## VIT_14s0171g00490 Glucose-6-phosphate 1-dehydrogenase, Vitis vinifera

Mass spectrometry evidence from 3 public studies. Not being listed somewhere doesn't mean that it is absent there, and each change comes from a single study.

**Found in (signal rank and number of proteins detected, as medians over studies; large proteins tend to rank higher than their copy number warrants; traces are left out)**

• berry skin: #390 of 1000 (1 study)
• berry skin (Vitis vinifera with Vitis labrusca): #380 of 820 (1 study)
• leaf petiole (Vitis vinifera with Grapevine red blotch virus): #930 of 4000 (1 study)
• berry skin (Vitis vinifera with Vitis berlandieri with Vitis riparia): #510 of 1000 (1 study)
• leaf petiole: #1100 of 3900 (1 study)
• berry mesocarp: #780 of 1400 (1 study)
• young leaf (Vitis vinifera with Grapevine red blotch virus): #1300 of 2400 (1 study)
• young leaf: #1300 of 2400 (1 study)
• leaf (Vitis vinifera with Grapevine red blotch virus): #1600 of 3000 (1 study)
• leaf: #1600 of 2900 (1 study)

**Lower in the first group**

• berry mesocarp of Niagara Rosada grapevine; veraison vs pre-veraison: 4.1-fold (n=3)
• berry mesocarp of Niagara Rosada grapevine; post-veraison vs pre-veraison: 3.6-fold (n=3)